## PP_4488 – DUF2790 domain-containing protein in Pseudomonas putida

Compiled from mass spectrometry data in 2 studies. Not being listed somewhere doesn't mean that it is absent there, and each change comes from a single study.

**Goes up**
- CRISPRi PP_0812+PP_0813 vs control strain — Pseudomonas putida KT2440 CRISPRi strains engineered for isoprenol production — 3.6-fold (n=3)
- CRISPRi PP_0812+PP_0815+PP_4189 vs control strain — Pseudomonas putida KT2440 CRISPRi strains engineered for isoprenol production — 3.2-fold (n=3)

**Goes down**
- acetate-evolved clone vs parental strain, both grown in 100 mM acetate — genome-reduced Pseudomonas putida KT2440 SEM1.4 cells grown on acetate minimal medium — 1.7-fold (n=4)